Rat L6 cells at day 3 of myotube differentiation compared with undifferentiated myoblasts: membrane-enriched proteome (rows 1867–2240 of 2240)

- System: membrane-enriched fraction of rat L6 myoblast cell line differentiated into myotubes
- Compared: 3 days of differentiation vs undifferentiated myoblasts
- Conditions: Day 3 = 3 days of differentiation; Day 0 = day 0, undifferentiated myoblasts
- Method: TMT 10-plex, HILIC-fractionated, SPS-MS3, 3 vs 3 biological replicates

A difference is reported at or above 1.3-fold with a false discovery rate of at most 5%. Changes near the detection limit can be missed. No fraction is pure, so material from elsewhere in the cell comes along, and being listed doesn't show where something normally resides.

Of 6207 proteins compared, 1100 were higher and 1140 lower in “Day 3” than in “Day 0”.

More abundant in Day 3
gene	protein	fold	consistent replicates	q
Lnx2	Protein Lnx2	1.4-fold	3/3	0.02
Ammecr1	Protein Ammecr1	1.4-fold	3/3	0.009
Zcchc7	Zinc finger CCHC domain-containing protein 7	1.4-fold	3/3	0.02
Mtss1l	Protein Mtss1l	1.4-fold	3/3	0.002
Rela	Transcription factor p65	1.4-fold	3/3	0.003
Q4G008	Uncharacterized protein KIAA0930 homolog	1.4-fold	3/3	0.009
RGD1565363	Protein LOC100363408	1.4-fold	3/3	0.005
Rngtt	Protein Rngtt	1.4-fold	3/3	0.002
Psmd14	Proteasome (Prosome, macropain) 26S subunit, non-ATPase, 14	1.4-fold	3/3	0.003
Evi5l	Protein Evi5l	1.4-fold	3/3	0.04
Polb	DNA polymerase beta	1.4-fold	3/3	0.01
Ccnl2	Isoform of Q5I0H5, Cyclin-L2	1.4-fold	2/2	0.04
Pdk3	Pdk3 protein	1.4-fold	3/3	0.008
Elavl1	ELAV-like protein 1	1.4-fold	3/3	0.02
Stip1	Isoform of O35814, Stress-induced phosphoprotein 1, isoform CRA_a	1.4-fold	3/3	0.003
Ctu1	Cytoplasmic tRNA 2-thiolation protein 1	1.3-fold	3/3	0.03
Vars2	Valine--tRNA ligase, mitochondrial	1.3-fold	3/3	0.02
Stat2	Signal transducer and activator of transcription	1.3-fold	3/3	0.002
Vps37b	Protein Vps37b	1.3-fold	3/3	0.003
Herc4	Probable E3 ubiquitin-protein ligase HERC4	1.3-fold	3/3	0.002
Stk38l	Protein Stk38l	1.3-fold	3/3	0.01
Ddx41	DEAD (Asp-Glu-Ala-Asp) box polypeptide 41	1.3-fold	3/3	0.03
Ppp2r2a	Serine/threonine-protein phosphatase 2A 55 kDa regulatory subunit B alpha isoform	1.3-fold	3/3	0.002
Sccpdh	Saccharopine dehydrogenase-like oxidoreductase	1.3-fold	3/3	0.001
Ptp4a2	Protein tyrosine phosphatase type IVA 2	1.3-fold	3/3	0.03
Tmem127	Protein Tmem127	1.3-fold	2/2	0.02
Lgals1	Galectin-1	1.3-fold	3/3	0.001
Mvk	Mevalonate kinase	1.3-fold	3/3	0.006
Ints11	Integrator complex subunit 11	1.3-fold	3/3	0.01
Aamp	Angio-associated migratory protein (Predicted)	1.3-fold	3/3	0.02
Rdh14	Protein Rdh14	1.3-fold	3/3	0.001
St13	Hsc70-interacting protein	1.3-fold	3/3	0.003
Nudt16l1	Nudt16l1 protein	1.3-fold	3/3	0.04
Gmpr	Isoform of Q9Z244, GMP reductase	1.3-fold	3/3	0.02
Tcerg1	Protein Tcerg1	1.3-fold	3/3	0.003
Tbce	Isoform of Q5FVQ9, Tubulin-specific chaperone E	1.3-fold	3/3	0.004
Sec13	Protein SEC13 homolog	1.3-fold	3/3	0.001
Prkaa1	5'-AMP-activated protein kinase catalytic subunit alpha-1	1.3-fold	3/3	0.0009
Myo18a	Protein Myo18a	1.3-fold	3/3	0.001
Hadha	Trifunctional enzyme subunit alpha, mitochondrial	1.3-fold	3/3	0.002
Camlg	Guided entry of tail-anchored proteins factor CAMLG	1.3-fold	3/3	0.0008
Cdk4	Cyclin-dependent kinase 4	1.3-fold	3/3	0.002
Ecsit	Evolutionarily conserved signaling intermediate in Toll pathway, mitochondrial	1.3-fold	3/3	0.002
Supt5h	Transcription elongation factor SPT5	1.3-fold	3/3	0.002
A0A0G2K4W2	Transcription factor BTF3	1.3-fold	2/2	0.04
Gcfc2	Protein Gcfc2	1.3-fold	3/3	0.03
Uqcrh	Cytochrome b-c1 complex subunit 6, mitochondrial	1.3-fold	3/3	0.002
Prkacb	cAMP-dependent protein kinase catalytic subunit beta	1.3-fold	3/3	0.002
Ate1	Arginyl-tRNA--protein transferase 1	1.3-fold	3/3	0.002
Eloc	Elongin-C	1.3-fold	3/3	0.004
Cdk2	Cyclin-dependent kinase 2	1.3-fold	3/3	0.007
Wipi1	Protein Wipi1	1.3-fold	3/3	0.01
Eif2ak2	Isoform of Q63184, Interferon-induced, double-stranded RNA-activated protein kinase	1.3-fold	3/3	0.002
Larp4b	Protein Larp4b	1.3-fold	3/3	0.006
Klhdc2	Kelch domain-containing protein 2	1.3-fold	3/3	0.006
Nadk2	Isoform of Q1HCL7, NAD kinase 2, mitochondrial	1.3-fold	3/3	0.05
Nek7	Isoform of D3ZBE5, Serine/threonine-protein kinase Nek7	1.3-fold	3/3	0.002
Edc3	Protein Edc3	1.3-fold	3/3	0.003
Usp4	Ubiquitin carboxyl-terminal hydrolase 4	1.3-fold	3/3	0.002
Becn1	Beclin-1	1.3-fold	3/3	0.005
Eci2	Enoyl-CoA delta isomerase 2	1.3-fold	3/3	0.008
Aco2	Aconitate hydratase, mitochondrial	1.3-fold	3/3	0.001
Dnm2	Dynamin-2	1.3-fold	3/3	0.001
Hip1r	Protein Hip1r	1.3-fold	3/3	0.001
Dstyk	Dual serine/threonine and tyrosine protein kinase	1.3-fold	3/3	0.008
Lactb2	Endoribonuclease LACTB2	1.3-fold	3/3	0.01
Echs1	Enoyl-CoA hydratase, mitochondrial	1.3-fold	3/3	0.01
Tead1	Protein Tead1	1.3-fold	3/3	0.01
LOC100912618	Protein LOC100362142	1.3-fold	3/3	0.006
Prpf4	PRP4 pre-mRNA processing factor 4 homolog (Yeast)	1.3-fold	3/3	0.003
Vta1	Protein Vta1	1.3-fold	3/3	0.004
Phf14	Protein Phf14	1.3-fold	3/3	0.006
St6gal1	Beta-galactoside alpha-2,6-sialyltransferase 1	1.3-fold	3/3	0.02
Mavs	Mitochondrial antiviral-signaling protein	1.3-fold	3/3	0.001
Elp2	Elongator complex protein 2	1.3-fold	3/3	0.004
Atp5g3	Isoform of Q71S46, ATP synthase F(0) complex subunit C3, mitochondrial	1.3-fold	3/3	0.03
Slc25a40	Mitochondrial glutathione transporter SLC25A40	1.3-fold	3/3	0.002
Gopc	Golgi associated PDZ and coiled-coil motif containing	1.3-fold	3/3	0.01
Sema3e	Protein Sema3e	1.3-fold	3/3	0.005
Atp5me	ATP synthase F(0) complex subunit e, mitochondrial	1.3-fold	3/3	0.04
Slc25a42	Isoform of P0C546, Mitochondrial coenzyme A transporter SLC25A42	1.3-fold	3/3	0.006
Tbc1d13	Protein Tbc1d13	1.3-fold	3/3	0.01
Wdr45	WD repeat domain phosphoinositide-interacting protein 4	1.3-fold	3/3	0.03
Rraga	Ras-related GTP-binding protein A	1.3-fold	3/3	0.006
Atp5d	Isoform of P35434, ATP synthase subunit delta, mitochondrial	1.3-fold	3/3	0.007
Map1b	Microtubule-associated protein 1B	1.3-fold	3/3	0.02
Trappc11	Protein Trappc11	1.3-fold	3/3	0.005
Naa10	Protein Naa10	1.3-fold	3/3	0.009
Klhl40	Protein Klhl40	1.3-fold	3/3	0.02
Aarsd1	Alanyl-tRNA editing protein Aarsd1	1.3-fold	3/3	0.002
Phpt1	Phosphohistidine phosphatase 1 (Predicted), isoform CRA_a	1.3-fold	3/3	0.01
Akt2	RAC-beta serine/threonine-protein kinase	1.3-fold	3/3	0.003
Nit2	Omega-amidase NIT2	1.3-fold	3/3	0.01
Suclg2	Succinyl-CoA ligase subunit beta	1.3-fold	3/3	0.003
Ercc2	Protein Ercc2	1.3-fold	3/3	0.005
Angel1	Isoform of B2RYM0, Protein angel homolog 1	1.3-fold	3/3	0.02
Ppp1r7	Protein phosphatase 1 regulatory subunit 7	1.3-fold	3/3	0.005
Tor2a	Torsin-2A	1.3-fold	3/3	0.01
Crabp2	Cellular retinoic acid-binding protein 2	1.3-fold	3/3	0.003
Camk1	Calcium/calmodulin-dependent protein kinase type 1	1.3-fold	3/3	0.006
Dars	Isoform of P15178, Aspartate--tRNA ligase, cytoplasmic	1.3-fold	3/3	0.001
Mad2l1	MAD2 (Mitotic arrest deficient, homolog)-like 1 (Yeast) (Predicted), isoform CRA_a	1.3-fold	3/3	0.02
Sri	LOC683667 protein	1.3-fold	3/3	0.004
Napg	Protein Napg	1.3-fold	3/3	0.03
Rbm19	Protein Rbm19	1.3-fold	3/3	0.009
Trafd1	Isoform of Q99MM4, FLN29 gene product, isoform CRA_b	1.3-fold	3/3	0.01
Arpp21	Protein Arpp21	1.3-fold	3/3	0.04
Pkn1	Serine/threonine-protein kinase N1	1.3-fold	3/3	0.003
Anapc7	Anaphase promoting complex subunit 7 (Predicted)	1.3-fold	3/3	0.002
Eef2k	Eukaryotic elongation factor 2 kinase	1.3-fold	3/3	0.03
Atp5pd	ATP synthase peripheral stalk subunit d, mitochondrial	1.3-fold	3/3	0.003
Atp5f1e	ATP synthase F(1) complex subunit epsilon, mitochondrial	1.3-fold	3/3	0.03
Fbln2	Fibulin 2, isoform CRA_a	1.3-fold	3/3	0.002
Hip1	Huntingtin interacting protein 1, isoform CRA_a	1.3-fold	3/3	0.002
Stx12	Isoform of G3V7P1, Syntaxin-12	1.3-fold	3/3	0.002
Noc4l	Nucleolar complex protein 4 homolog	1.3-fold	3/3	0.05
Snf8	Vacuolar-sorting protein SNF8	1.3-fold	3/3	0.04
Pdcl	Phosducin-like protein	1.3-fold	3/3	0.02
Pcyt2	Ethanolamine-phosphate cytidylyltransferase	1.3-fold	3/3	0.006
Fdxr	NADPH:adrenodoxin oxidoreductase, mitochondrial	1.3-fold	3/3	0.007
Uba6	Protein Uba6	1.3-fold	3/3	0.003
Tbrg4	FAST kinase domain-containing protein 4	1.3-fold	3/3	0.02
Snx11	Protein Snx11	1.3-fold	3/3	0.01
Dnase2	Deoxyribonuclease-2-alpha	1.3-fold	3/3	0.01
Arhgap1	Protein Arhgap1	1.3-fold	3/3	0.002
Ralbp1	Isoform of Q62796, RalA-binding protein 1	1.3-fold	3/3	0.01
Ctbp1	C-terminal-binding protein 1	1.3-fold	3/3	0.02
Isca2	Protein Isca2	1.3-fold	3/3	0.01
Adsl	Adenylosuccinate lyase	1.3-fold	3/3	0.007
Chkb	Choline/ethanolamine kinase	1.3-fold	3/3	0.01
Coro7	Isoform of O35828, Coronin	1.3-fold	3/3	0.006
Ssrp1	FACT complex subunit SSRP1	1.3-fold	3/3	0.02
Tarsl2	Protein Tarsl2	1.3-fold	3/3	0.02
Ttll12	Protein Ttll12	1.3-fold	3/3	0.002
Mid1	E3 ubiquitin-protein ligase Midline-1	1.3-fold	3/3	0.002
Acsl1	Long-chain-fatty-acid--CoA ligase 1	1.3-fold	3/3	0.001
Crbn	Protein cereblon	1.3-fold	3/3	0.01
Samd4a	Isoform of B5DF21, Protein Smaug homolog 1	1.3-fold	3/3	0.002
Snx17	Sorting nexin-17	1.3-fold	3/3	0.002
Ints10	Protein Ints10	1.3-fold	3/3	0.05
Yipf2	Protein YIPF2	1.3-fold	3/3	0.01
Vps41	Protein Vps41	1.3-fold	3/3	0.01
Arl3	Isoform of P37996, ADP-ribosylation factor-like protein 3	1.3-fold	3/3	0.009
Hnrnpa3	Heterogeneous nuclear ribonucleoprotein A3	1.3-fold	3/3	0.004
Med22	Mediator of RNA polymerase II transcription subunit 22	1.3-fold	3/3	0.04
Zbtb20	Protein Zbtb20	1.3-fold	3/3	0.005
Hnrnpl	Heterogeneous nuclear ribonucleoprotein L	1.3-fold	3/3	0.004
LOC679794	Protein LOC679794	1.3-fold	3/3	0.009
Rplp1	Large ribosomal subunit protein P1	1.3-fold	3/3	0.02
Pip5k1c	Isoform of Q5I6B8, Phosphatidylinositol 4-phosphate 5-kinase type-1 gamma	1.3-fold	3/3	0.04
Mt-co2	Cytochrome c oxidase subunit 2	1.3-fold	3/3	0.05
Adck5	Protein Adck5	1.3-fold	3/3	0.01
Aspscr1	Protein Aspscr1	1.3-fold	3/3	0.003
Cnp	2',3'-cyclic-nucleotide 3'-phosphodiesterase	1.3-fold	3/3	0.002
Pgs1	Protein Pgs1	1.3-fold	3/3	0.002
Ppig	Isoform of O55035, Peptidyl-prolyl cis-trans isomerase G	1.3-fold	3/3	0.01
Klhdc4	Protein Klhdc4	1.3-fold	3/3	0.02
Ppp5c	Serine/threonine-protein phosphatase 5	1.3-fold	3/3	0.006
Ppp3r1	Calcineurin subunit B type 1	1.3-fold	3/3	0.004
Atpaf2	ATP synthase mitochondrial F1 complex assembly factor 2 (Predicted), isoform CRA_c	1.3-fold	3/3	0.01
Runx1	Isoform of Q63046, Runt-related transcription factor 1	1.3-fold	3/3	0.01
Atic	Bifunctional purine biosynthesis protein ATIC	1.3-fold	3/3	0.002
Rbm33	Protein Rbm33	1.3-fold	3/3	0.01
Bri3	Membrane protein BRI3	1.3-fold	3/3	0.01
Pwp2	Protein Pwp2	1.3-fold	3/3	0.02
Colgalt1	Glycosyltransferase 25 domain containing 1	1.3-fold	3/3	0.002
Dcaf7	Protein Dcaf7	1.3-fold	3/3	0.02

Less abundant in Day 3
gene	protein	fold	consistent replicates	q
Ddx28	DEAD (Asp-Glu-Ala-Asp) box polypeptide 28 (Predicted)	1.4-fold	3/3	0.004
Arpc5	Actin-related protein 2/3 complex subunit 5	1.4-fold	3/3	0.0007
Fryl	Protein Fryl	1.4-fold	3/3	0.005
Atp13a2	Cation-transporting ATPase	1.4-fold	3/3	0.01
Tspan4	Tetraspanin	1.4-fold	3/3	0.006
Fcgrt	IgG receptor FcRn large subunit p51	1.4-fold	3/3	0.001
Rfc5	Protein Rfc5	1.4-fold	3/3	0.002
Terf2	Protein Terf2	1.4-fold	3/3	0.01
Thoc1	Isoform of P59924, LRRGT00070	1.4-fold	3/3	0.001
Arhgap23	Protein Arhgap23	1.4-fold	3/3	0.0009
Jak1	Tyrosine-protein kinase	1.4-fold	3/3	0.002
Lgals8	Galectin-8	1.4-fold	3/3	0.002
Srfbp1	Serum response factor-binding protein 1	1.4-fold	3/3	0.003
Cmtm4	Protein Cmtm4	1.4-fold	3/3	0.003
Rnf170	Protein Rnf170	1.4-fold	3/3	0.001
Dnajc14	DnaJ homolog subfamily C member 14	1.4-fold	3/3	0.002
Pdlim5	PDZ and LIM domain protein 5	1.4-fold	3/3	0.001
LOC361985	Isoform of Q5XII8, LOC361985 protein	1.4-fold	3/3	0.002
Wdr43	Protein Wdr43	1.4-fold	3/3	0.002
Hspa13	Heat shock 70 kDa protein 13	1.4-fold	3/3	0.0007
Tmtc4	Protein Tmtc4	1.4-fold	3/3	0.007
Stk16	Serine/threonine-protein kinase 16	1.4-fold	3/3	0.004
Rhbdf1	Inactive rhomboid protein 1	1.4-fold	3/3	0.001
Eml1	Echinoderm microtubule-associated protein-like 1	1.4-fold	3/3	0.005
Dock7	Protein Dock7	1.4-fold	3/3	0.003
Manbal	Mannosidase, beta A, lysosomal-like	1.4-fold	3/3	0.001
Prdm2	Isoform of Q63755, PR domain zinc finger protein 2	1.4-fold	3/3	0.002
Sf3b1	Protein Sf3b1	1.4-fold	3/3	0.0007
RGD1562114	Protein RGD1562114	1.4-fold	3/3	0.03
Calcrl	Calcitonin gene-related peptide type 1 receptor	1.4-fold	3/3	0.02
Ccdc80	Coiled-coil domain-containing protein 80	1.4-fold	3/3	0.001
Tamm41	Phosphatidate cytidylyltransferase, mitochondrial	1.4-fold	3/3	0.001
Zfpl1	Protein Zfpl1	1.4-fold	3/3	0.006
Ptpn2	Tyrosine-protein phosphatase non-receptor type 2	1.4-fold	3/3	0.006
Polr2g	DNA-directed RNA polymerase II subunit RPB7	1.4-fold	3/3	0.003
Slc30a5	Protein Slc30a5	1.4-fold	3/3	0.003
H3f3c	Histone H3	1.4-fold	3/3	0.03
Ppic	Peptidyl-prolyl cis-trans isomerase	1.4-fold	3/3	0.009
Ssr2	Translocon-associated protein subunit beta	1.4-fold	3/3	0.004
Lman2	Lman2 protein	1.4-fold	3/3	0.001
Ktn1	Protein Ktn1	1.4-fold	3/3	0.0008
Pde8a	Protein Pde8a	1.4-fold	3/3	0.003
Rgs17	Protein Rgs17	1.4-fold	3/3	0.03
Slc9a1	Sodium/hydrogen exchanger 1	1.4-fold	3/3	0.004
Tkfc	Triokinase/FMN cyclase	1.4-fold	3/3	0.02
Antxr1	Isoform of Q0PMD2, Anthrax toxin receptor 1	1.4-fold	3/3	0.001
LOC103692171	Isoform of O88941, Glucosidase 1	1.4-fold	3/3	0.002
Mettl7a	Methyltransferase like 7A	1.4-fold	3/3	0.002
Yif1a	Protein Yif1a	1.4-fold	3/3	0.003
U2surp	Protein U2surp	1.4-fold	3/3	0.002
Os9	Protein OS-9	1.4-fold	3/3	0.004
Lman1	Isoform of Q62902, Protein ERGIC-53	1.4-fold	3/3	0.002
Rnft1	Protein Rnft1	1.4-fold	3/3	0.01
Txnrd1	Thioredoxin reductase 1, cytoplasmic	1.4-fold	3/3	0.002
Mob1b	MOB1, Mps One Binder kinase activator-like 1A (Yeast) (Predicted)	1.4-fold	3/3	0.01
Gtf2b	Transcription initiation factor IIB	1.4-fold	3/3	0.007
Kdsr	Follicular lymphoma variant translocation 1 (Predicted), isoform CRA_a	1.4-fold	3/3	0.001
LOC681718	Protein LOC681718	1.4-fold	3/3	0.002
Tax1bp1	Tax1-binding protein 1 homolog	1.4-fold	3/3	0.004
Scyl2	Protein Scyl2	1.4-fold	3/3	0.002
Fam171b	Protein Fam171b	1.4-fold	3/3	0.02
Rpl5	Large ribosomal subunit protein uL18	1.4-fold	3/3	0.001
Ptrh2	Peptidyl-tRNA hydrolase 2	1.4-fold	3/3	0.0009
LOC689959	Protein LOC689959	1.4-fold	3/3	0.01
Zc3h4	Protein Zc3h4	1.4-fold	3/3	0.003
Ep400	Protein Ep400	1.4-fold	3/3	0.02
Rpl3	Large ribosomal subunit protein uL3	1.4-fold	3/3	0.0009
Aass	Alpha-aminoadipic semialdehyde synthase, mitochondrial	1.4-fold	3/3	0.004
Hn1l	Isoform of Q5BK20, HN1-like protein	1.4-fold	3/3	0.02
Snrpa1	Protein LOC100364748	1.4-fold	3/3	0.003
Ythdf2	Protein Ythdf2	1.3-fold	3/3	0.02
Magt1	Isoform of O35777, Magnesium transporter protein 1	1.3-fold	3/3	0.002
Ccdc47	PAT complex subunit CCDC47	1.3-fold	3/3	0.001
Myo9b	Isoform of Q63358, Unconventional myosin-IXb	1.3-fold	3/3	0.001
Gnl3	Guanine nucleotide-binding protein-like 3	1.3-fold	3/3	0.001
RGD1309079	Isoform of D4A3J1, Protein RGD1309079	1.3-fold	3/3	0.005
Psmd5	Proteasome (Prosome, macropain) 26S subunit, non-ATPase, 5 (Predicted), isoform CRA_a	1.3-fold	3/3	0.001
Gja1	Gap junction alpha-1 protein	1.3-fold	3/3	0.001
Aif1l	Protein Aif1l	1.3-fold	3/3	0.007
Ints9	Protein Ints9	1.3-fold	3/3	0.009
Thoc2	Protein Thoc2	1.3-fold	3/3	0.001
Fam8a1	Protein Fam8a1	1.3-fold	3/3	0.003
RGD1308428	Protein RGD1308428	1.3-fold	3/3	0.003
Nop2	Protein Nop2	1.3-fold	3/3	0.003
Snrnp200	U5 small nuclear ribonucleoprotein 200 kDa helicase	1.3-fold	3/3	0.001
Eif4h	Eukaryotic translation initiation factor 4H	1.3-fold	3/3	0.004
Rer1	Protein RER1	1.3-fold	3/3	0.001
Cbx5	Cbx5 protein	1.3-fold	3/3	0.02
Mras	Ras-related protein M-Ras	1.3-fold	3/3	0.009
Slc29a2	Equilibrative nucleoside transporter 2	1.3-fold	3/3	0.003
Sppl2b	Signal peptide peptidase-like 2B	1.3-fold	3/3	0.005
Zdhhc15	Palmitoyltransferase ZDHHC15	1.3-fold	3/3	0.003
St6galnac4	Alpha-2,6-sialyltransferase ST6GalNAc IV	1.3-fold	3/3	0.002
Bcl2l11	Bcl-2-like protein 11	1.3-fold	3/3	0.007
Syt11	Isoform of O08835, Synaptotagmin XI	1.3-fold	3/3	0.004
Ubtd2	Protein Ubtd2	1.3-fold	3/3	0.008
Gbf1	Protein Gbf1	1.3-fold	3/3	0.001
Myo1d	Unconventional myosin-Id	1.3-fold	3/3	0.002
Dock5	Protein Dock5	1.3-fold	3/3	0.04
Ltn1	Protein Ltn1	1.3-fold	3/3	0.001
Ddx51	Protein Ddx51	1.3-fold	3/3	0.006
Frmd6	Isoform of Q8VII0, FERM domain-containing protein 6	1.3-fold	3/3	0.05
2310067B10Rik	Protein 2310067B10Rik	1.3-fold	3/3	0.01
Baz1b	Bromodomain adjacent to zinc finger domain protein 1B	1.3-fold	3/3	0.003
Smarca5	Protein Smarca5	1.3-fold	3/3	0.001
Kpna4	Importin subunit alpha	1.3-fold	3/3	0.001
Gosr1	Golgi SNAP receptor complex member 1	1.3-fold	3/3	0.004
Trex1	Protein Trex1	1.3-fold	3/3	0.03
Rfc2	Replication factor C subunit 2	1.3-fold	3/3	0.004
Ralb	Ras-related protein Ral-B	1.3-fold	3/3	0.001
Slc38a9	Neutral amino acid transporter 9	1.3-fold	3/3	0.02
Fads3	Isoform of Q8K1P9, Fatty acid desaturase 3	1.3-fold	3/3	0.001
Pvrl2	Isoform of Q5FVC5, Protein Pvrl2	1.3-fold	3/3	0.001
Rab9a	Ras-related protein Rab-9A	1.3-fold	3/3	0.001
Cbx6	Protein Cbx6	1.3-fold	3/3	0.01
Mettl14	Protein Mettl14	1.3-fold	3/3	0.03
Pop7	Protein Pop7	1.3-fold	3/3	0.003
Cd44	Isoform of P26051, CD44 antigen	1.3-fold	3/3	0.003
Pabpn1	Poly(A) binding protein, nuclear 1, isoform CRA_a	1.3-fold	3/3	0.02
Caprin1	Isoform of Q5M9G3, Caprin-1	1.3-fold	3/3	0.01
LOC100360647	Isoform of Q05474, 40S ribosomal protein S30	1.3-fold	3/3	0.007
Gde1	Glycerophosphodiester phosphodiesterase 1	1.3-fold	3/3	0.003
Rpl13a	Large ribosomal subunit protein uL13	1.3-fold	3/3	0.002
Sqrdl	Protein Sqrdl	1.3-fold	3/3	0.002
Hmox1	Heme oxygenase 1	1.3-fold	3/3	0.003
Pak3	Serine/threonine-protein kinase PAK 3	1.3-fold	3/3	0.05
Plscr2	Isoform of P58195, Phospholipid scramblase 1	1.3-fold	3/3	0.03
Ncapg2	Protein Ncapg2	1.3-fold	3/3	0.004
Rpn1	Isoform of P07153, Dolichyl-diphosphooligosaccharide--protein glycosyltransferase subunit 1	1.3-fold	3/3	0.001
Nop56	Nucleolar protein 5A	1.3-fold	3/3	0.001
Ahcy	Adenosylhomocysteinase	1.3-fold	3/3	0.001
Nol9	Nucleolar protein 9	1.3-fold	3/3	0.004
Rpl32	Large ribosomal subunit protein eL32	1.3-fold	3/3	0.0009
Sf1	Protein Sf1	1.3-fold	3/3	0.002
Slc12a9	Solute carrier family 12 member 9	1.3-fold	3/3	0.007
Ppp1r10	Serine/threonine-protein phosphatase 1 regulatory subunit 10	1.3-fold	3/3	0.01
Epb4.1	Protein Epb4.1	1.3-fold	3/3	0.008
Lrrc41	Leucine-rich repeat-containing protein 41	1.3-fold	3/3	0.002
Rab31	Isoform of Q6GQP4, Ras-related protein Rab-31	1.3-fold	3/3	0.002
Birc6	Protein Birc6	1.3-fold	3/3	0.002
Vma12	Vacuolar ATPase assembly protein VMA12	1.3-fold	3/3	0.002
Abcd2	ATP-binding cassette sub-family D member 2	1.3-fold	3/3	0.02
Tmem115	Protein LOC100910557	1.3-fold	3/3	0.003
Pdcl3	Phosducin-like protein 3	1.3-fold	3/3	0.02
Ninj1	Ninjurin-1	1.3-fold	3/3	0.01
Snrpd3	Protein Snrpd3	1.3-fold	3/3	0.02
Fam73b	Protein Fam73b	1.3-fold	3/3	0.01
Gatad2b	GATA zinc finger domain containing 2B	1.3-fold	3/3	0.001
Ehd3	Isoform of Q8R491, EH domain-containing protein 3	1.3-fold	3/3	0.002
Amfr	Protein Amfr	1.3-fold	3/3	0.002
Ube2j2	Protein Ube2j2	1.3-fold	3/3	0.005
Stx7	Syntaxin-7	1.3-fold	3/3	0.003
Nsun5	NOL1/NOP2/Sun domain family, member 5 (Predicted)	1.3-fold	3/3	0.002
Pex16	Protein Pex16	1.3-fold	3/3	0.002
Gnaq	Isoform of P82471, Guanine nucleotide binding protein, alpha q polypeptide, isoform CRA_a	1.3-fold	3/3	0.002
Tmem177	Transmembrane protein 177	1.3-fold	3/3	0.01
Cdh15	Cadherin 15	1.3-fold	3/3	0.001
Sgcg	Protein Sgcg	1.3-fold	3/3	0.02
Slc38a2	Sodium-coupled neutral amino acid symporter 2	1.3-fold	3/3	0.005
Slc27a3	Protein Slc27a3	1.3-fold	3/3	0.007
Gemin7	Protein Gemin7	1.3-fold	3/3	0.04
Scaf8	Isoform of Q63623, Protein SCAF8	1.3-fold	3/3	0.03
Daglb	Isoform of P0C1S9, Sn1-specific diacylglycerol lipase beta	1.3-fold	3/3	0.01
Emc3	ER membrane protein complex subunit 3	1.3-fold	3/3	0.003
Gxylt1	Glucoside xylosyltransferase 1	1.3-fold	3/3	0.008
Rpl37	Large ribosomal subunit protein eL37	1.3-fold	3/3	0.008
Atp9b	Probable phospholipid-transporting ATPase IIB	1.3-fold	3/3	0.006
Snrpd2	Protein Snrpd2	1.3-fold	3/3	0.003
Polr2a	DNA-directed RNA polymerase	1.3-fold	3/3	0.008
Naa20	N-acetyltransferase 5 (ARD1 homolog, S. cerevisiae)	1.3-fold	3/3	0.01
Tcirg1	V-type proton ATPase subunit a	1.3-fold	3/3	0.003
Taldo1	Transaldolase	1.3-fold	3/3	0.006
Rps5	Isoform of P24050, 40S ribosomal protein S5	1.3-fold	3/3	0.001
Slc6a6	Isoform of P31643, Transporter	1.3-fold	3/3	0.004
Tnpo3	Protein Tnpo3	1.3-fold	3/3	0.003
Rpf1	Isoform of Q5RJS9, Ribosome production factor 1	1.3-fold	3/3	0.01
Zdhhc17	Palmitoyltransferase ZDHHC17	1.3-fold	3/3	0.002
Smn1	Survival motor neuron protein	1.3-fold	3/3	0.03
Cyp51a1	Lanosterol 14-alpha demethylase	1.3-fold	3/3	0.003
Itpr3	Isoform of Q63269, Inositol 1,4,5-trisphosphate receptor type 3	1.3-fold	3/3	0.005
Poldip3	Polymerase (DNA-directed), delta interacting protein 3 (Predicted), isoform CRA_a	1.3-fold	3/3	0.002
Ubap2l	Protein Ubap2l	1.3-fold	3/3	0.002
Hnrnpul1	Heterogeneous nuclear ribonucleoprotein U-like 1 (Predicted)	1.3-fold	3/3	0.007
Heatr5a	Protein Heatr5a	1.3-fold	3/3	0.003
Tapbpl	Protein Tapbpl	1.3-fold	3/3	0.006
Serbp1	SERPINE1 mRNA-binding protein 1	1.3-fold	3/3	0.002
Tns2	Protein Tns2	1.3-fold	3/3	0.03
Mthfd2	Protein Mthfd2	1.3-fold	3/3	0.006
Xxylt1	Protein Xxylt1	1.3-fold	3/3	0.003
Prmt5	Protein arginine N-methyltransferase 5	1.3-fold	3/3	0.01
Rrp12	Protein Rrp12	1.3-fold	3/3	0.003
Usp36	Protein Usp36	1.3-fold	3/3	0.004
Tpgs1	Protein Tpgs1	1.3-fold	3/3	0.05
Hpcal1	Hippocalcin-like protein 1	1.3-fold	3/3	0.004
Letmd1	Letmd1 protein	1.3-fold	3/3	0.01
Cpd	Isoform of Q9JHW1, Carboxypeptidase D	1.3-fold	3/3	0.008
Vti1a	Vesicle transport through interaction with t-SNAREs homolog 1A	1.3-fold	3/3	0.003
Ddx42	DEAD (Asp-Glu-Ala-Asp) box polypeptide 42 (Predicted)	1.3-fold	3/3	0.005
Cd276	CD276 antigen	1.3-fold	3/3	0.005
Lrig2	Leucine-rich repeats and immunoglobulin-like domains 2 (Predicted), isoform CRA_a	1.3-fold	3/3	0.01
Tmed2	Transmembrane emp24 domain-containing protein 2	1.3-fold	3/3	0.002
Ap3s1	Adaptor-related protein complex 3, sigma 1 subunit (Predicted), isoform CRA_a	1.3-fold	3/3	0.01
Akap17a	Protein Akap17a	1.3-fold	3/3	0.002
Pigh	Phosphatidylinositol glycan, class H (Predicted), isoform CRA_a	1.3-fold	3/3	0.04
Nfatc2ip	NFATC2-interacting protein	1.3-fold	3/3	0.008
Ddx31	DEAD/H (Asp-Glu-Ala-Asp/His) box polypeptide 31 (Predicted)	1.3-fold	3/3	0.003
St5	Protein St5	1.3-fold	3/3	0.003